Title: Glucoamylase 1 (GCA2), Candida albicans

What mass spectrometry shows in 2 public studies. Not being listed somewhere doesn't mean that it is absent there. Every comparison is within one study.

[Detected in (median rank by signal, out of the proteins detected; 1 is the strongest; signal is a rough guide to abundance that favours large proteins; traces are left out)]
  cultured cells	rank 1500 of 3300 (1 study)

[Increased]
  Candida albicans cells; gid5 deletion vs wild type: 3.4-fold (n=3)
  Candida albicans cells; gid4 deletion vs wild type, before copper stress: 3.1-fold (n=3)
  Candida albicans cells; gid4 deletion vs wild type, 15 min copper stress: 2.8-fold (n=3)
  Candida albicans cells; gid4 deletion vs wild type, 60 min copper stress: 2.6-fold (n=2)

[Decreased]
  Candida albicans SC5314 cells; Lee medium vs YNB minimal medium: 4.7-fold (n=4)
  Candida albicans SC5314 cells; Spider medium vs YNB minimal medium: 4.6-fold (n=4)